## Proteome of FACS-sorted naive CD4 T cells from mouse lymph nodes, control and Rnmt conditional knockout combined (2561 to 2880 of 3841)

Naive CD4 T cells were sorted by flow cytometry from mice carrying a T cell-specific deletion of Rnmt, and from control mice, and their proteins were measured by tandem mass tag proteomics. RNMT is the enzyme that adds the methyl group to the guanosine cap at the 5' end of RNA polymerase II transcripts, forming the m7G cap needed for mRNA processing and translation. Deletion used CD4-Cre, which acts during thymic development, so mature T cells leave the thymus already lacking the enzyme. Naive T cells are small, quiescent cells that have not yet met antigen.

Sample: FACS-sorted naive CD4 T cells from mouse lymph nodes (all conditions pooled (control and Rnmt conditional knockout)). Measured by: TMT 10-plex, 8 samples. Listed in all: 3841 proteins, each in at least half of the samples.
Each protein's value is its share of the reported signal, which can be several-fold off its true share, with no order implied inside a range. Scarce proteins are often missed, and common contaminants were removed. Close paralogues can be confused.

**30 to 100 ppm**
Aaas
Aars2
Abraxas2
Acad10
Adat3
Adi1
Aftph
Ahcyl1
Akap10
Akna
Aldh6a1
Als2cl
Ap5z1
Appl1
Arf5
Arfgef1
Arpc3
Asah1
Ascc2
Ash2l
Atp11c
Atp6v1c1
Atp6v1e1/Atp6v1e2
Atp6v1h
Atp8a1
B3galt6
Bach1
Bak1
Baz2a
Bcl7a
Bclaf3
Blmh
Bpnt1
Cactin
Camk2g/Camk2b
Carnmt1
Casp3
Cblb
Ccdc117
Ccdc174
Ccny
Cd247
Cd72
Cdca7l
Cebpz
Cep128
Cep41
Champ1
Chm
Cmah
Cnot7
Cnpy4
Cog1
Cog2
Cops7a
Cops8
Cox5a
Csnk1a1
Ctps1
Ctsb
Cyb5b
Dcaf11
Ddx49
Decr1
Dennd1b
Dhx34
Dhx57
Dip2b
Dis3l2
Dlgap4
Dnmt3a
Dph2
Dtx3l
Dyrk1a/Dyrk1b
Ecsit
Efr3a
Eif2ak2
Eipr1
Elp2
Emb
Entpd5
Ep300
Eps15l1
Ercc2
Erlin1/Erlin2
Esco1
Esd
Exosc1
Fah
Fam169b
Fam20b
Fbxl8
Fbxo6
Fbxw11/Btrc
Fhip2a
Fig4
Filip1l
Fra10ac1
Gaa
Galnt1
Galnt6
Gba2
Gbp5
Gcdh
Gnb1
Gnpnat1
Gpatch8
Gtf3c5
H2-Ab1
Hat1
Haus3
Hdac1
Heatr3
Heatr6
Herc2
Herc4
Hip1/Hip1r
Hlcs
Hltf
Hnrnpll
Hsd17b11
Hspbap1
Idh1
Impdh1
Ints15
Ints3
Itgav
Jade2
Kat8
Kdm1b
Kdm3b
Kif1b/Kif1c/Kif1a
Klhdc4
Kpna3
Kpna6
L2hgdh
Lad1
Larp4b
Ldb1
Lef1/Tcf7l2
Lemd3
Lgals3bp
Lrrc8a
Lrrfip2
Ly9
Magoh/Magohb
Map2k6
Map3k2
Mavs
Mbd1
Mblac2
Med27
Mef2d
Mgat1
Morf4l2
Mpi
Mrpl22
Mrpl37
Mrpl44
Msl1
Mtif2
Mtmr1
Myo1c
Nadsyn1
Naxd
Nceh1
Ncstn
Ndc1
Ndrg3
Ndufb7
Nelfa
Nin
Nipsnap3b
Nisch
Nktr
Nme4
Nme7
Nol9
Nom1
Nop14
Ntan1
Nubp1
Nup50
Oard1
Oas3
Ociad1
Odf2
Ogfod1
Os9
Osbpl2
Otulinl
Pals2/Mpp2
Parn
Paxx
Pced1b
Pdk3
Pdpk1
Pfkfb2
Pgm2l1
Phf8
Picalm
Pigs
Pik3r4
Pla2g15
Plcb2
Pogz
Polr1g
Polr2m
Polr3b
Pom121
Pot1
Ppm1b
Ppp1r21
Ppp1r8
Ppp2r5e
Prmt7
Prpf38b
Psmd8
Pten
Ptpn9
Ptpra
Pum3
Q8C5K5 – Uncharacterized protein CXorf38 homolog
Qdpr
Rab22a/Rab31
Rab8b
Rabl6
Rad23a
Rai1
Rbm42
Rbm48
Rcl1
Rfx5
Rfxap
Rhbdf2
Rictor
Rpap1
Rpap3
Rprd2
Samd1
Sap130
Sap30l
Scly
Scrn2
Sephs1
Sh2d3c
Shprh
Slc25a19
Smg6
Snap29
Snx15
Snx30
Spata13
Spg7
Srp9
Ssu72
Stambpl1
Stmn1
Strip1
Strn3
Strn4
Sun1
Supv3l1
Taf2
Taf5
Tbc1d20
Tbc1d2b
Tbcel
Tbrg4
Tchp
Terf1
Tex30
Tfb2m
Tfeb
Tgfbr2
Thg1l
Tm9sf1
Tmc8
Tmco1
Tmco6
Tmem160
Tmem168
Tmub1
Tnik
Tor3a
Traf2
Trafd1
Trappc10
Trim11
Trim35
Tsc22d4
Ttc14
Ttc7a
Tubgcp2
Tubgcp6
Twnk
Txnrd2
Ube2o
Ugp2
Uri1
Usp12
Usp16
Usp38
Usp4
Vav3
Virma
Vps16
Vps53
Washc1
Wdr70
Wrap53
Wwp2
Xaf1
Zdhhc17
Zdhhc20
Zdhhc6
Znf280c
Znf592
Znf706
Znf800